## Proteins from human A375 melanoma lysate captured by a RUNX1 Leu276 variant peptide

In A375 melanoma cells, RUNX1 carries a serine-to-leucine change at position 276 that removes a known phosphorylation site. A biotinylated 17-residue synthetic peptide carrying leucine at this position was bound to streptavidin beads and incubated with lysate from drug-sensitive A375 cells, and the captured proteins were compared with those bound by beads alone.

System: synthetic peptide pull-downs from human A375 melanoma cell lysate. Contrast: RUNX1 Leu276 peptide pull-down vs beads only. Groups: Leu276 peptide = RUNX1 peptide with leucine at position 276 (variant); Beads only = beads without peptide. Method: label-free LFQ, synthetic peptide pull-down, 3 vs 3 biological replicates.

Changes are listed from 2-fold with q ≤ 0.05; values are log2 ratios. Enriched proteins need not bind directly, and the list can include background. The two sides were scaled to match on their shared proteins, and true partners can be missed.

Of 1257 proteins tested, 35 were enriched.

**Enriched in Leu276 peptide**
KIF2A [O00139] | +3.1, 2/2 agree
PSMD12 [O00232] | +3.0, 3/3 agree
ANLN [Q9NQW6] | +2.6, 2/2 agree
QARS1 [P47897] | +2.6, 3/3 agree
UBE2N/UBE2NL [P61088] | +2.2, 2/2 agree
AIMP1 [Q12904] | +1.9, 3/3 agree
DYNC1H1 [Q14204] | +1.8, 3/3 agree
CAD [P27708] | +1.7, 3/3 agree
S100A6 [P06703] | +1.6, 3/3 agree
INCENP [Q9NQS7] | +1.6, 2/2 agree
S100A11 [P31949] | +1.6, 3/3 agree
PSMD13 [Q9UNM6] | +1.5, 3/3 agree
MAP7D1 [Q3KQU3] | +1.5, 2/2 agree
SYNM [O15061] | +1.4, 2/2 agree
NT5E [P21589] | +1.4, 2/2 agree
PRDX3 [P30048] | +1.4, 3/3 agree
NUP93 [Q8N1F7] | +1.4, 3/3 agree
EPHA2 [P29317] | +1.3, 3/3 agree
YWHAQ [P27348] | +1.3, 3/3 agree
SLC7A5 [Q01650] | +1.3, 3/3 agree
SEC61A1/SEC61A2 [P61619] | +1.3, 3/3 agree
CLTC [Q00610] | +1.2, 3/3 agree
ADH5 [P11766] | +1.2, 3/3 agree
IARS1 [P41252] | +1.2, 3/3 agree
PSMB6 [P28072] | +1.2, 2/2 agree
ATP5F1C [P36542] | +1.2, 3/3 agree
CKAP5 [Q14008] | +1.2, 3/3 agree
TNPO1 [Q92973] | +1.2, 3/3 agree
CSNK2A1/CSNK2A3 [P68400] | +1.1, 3/3 agree
PSMD3 [O43242] | +1.1, 3/3 agree
RARS1 [P54136] | +1.1, 3/3 agree
CAPRIN1 [Q14444] | +1.1, 3/3 agree
ARF4 [P18085] | +1.0, 3/3 agree
SLC2A1 [P11166] | +1.0, 3/3 agree
CSNK2A2 [P19784] | +1.0, 3/3 agree

Proteins enriched on the variant peptide include proteasome subunits (PSMD12, PSMD13, PSMB6), microtubule and mitotic proteins (KIF2A, ANLN, INCENP, CKAP5, DYNC1H1) and aminoacyl-tRNA synthetase complex members (QARS1, IARS1, AIMP1). Some, such as QARS1, CAD, SLC7A5 and ARF4, are also captured by the reference serine peptide, so part of the enrichment likely reflects general peptide binding rather than the leucine substitution.